Drosophila melanogaster BcDNA:RH61042, FI09328p

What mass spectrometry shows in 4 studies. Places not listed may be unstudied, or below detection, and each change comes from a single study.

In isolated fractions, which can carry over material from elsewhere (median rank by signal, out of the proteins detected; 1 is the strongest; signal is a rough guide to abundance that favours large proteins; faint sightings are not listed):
  L2-4 cells, cytoplasm [rank 580 of 3300 (1 study)]
  L2-4 cells, membranes [rank 1000 of 3900 (1 study)]

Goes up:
  Fl(2)d knockdown vs lacZ control knockdown — Drosophila S2R+ cells — 2-fold (n=4)

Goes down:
  Cricket paralysis virus infection (6 h) vs mock infection — Drosophila S2 cells — 3.2-fold (n=3)

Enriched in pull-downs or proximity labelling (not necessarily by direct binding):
  dSTING-MiniTurbo pull-down vs EGFP control — streptavidin pull-downs of biotinylated proteins from Drosophila S2 cells — 7.6-fold (n=6)